== Tsnaxip1, Translin-associated factor X-interacting protein 1 in Mus musculus ==

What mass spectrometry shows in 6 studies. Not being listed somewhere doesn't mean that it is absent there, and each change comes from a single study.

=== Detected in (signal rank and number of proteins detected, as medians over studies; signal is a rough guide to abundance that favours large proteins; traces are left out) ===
- sperm  rank 1600 of 4600 (2 studies, 1500 to 1700)
- epididymal white adipose tissue  rank 2500 of 4400 (1 study)
- round spermatids  rank 3400 of 7000 (1 study)
- testis  rank 4400 of 6800 (2 studies, 3100 to 5700)

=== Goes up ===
- early diplotene vs late pachytene spermatocytes — sorted male germ cells from mouse testis — 1.6-fold (n=3)

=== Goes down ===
- round spermatids vs late diplotene spermatocytes — sorted male germ cells from mouse testis — 1.9-fold (n=3)
- Mov10l1 conditional knockout vs littermate control — testes of adult mice — 7.3-fold (n=5)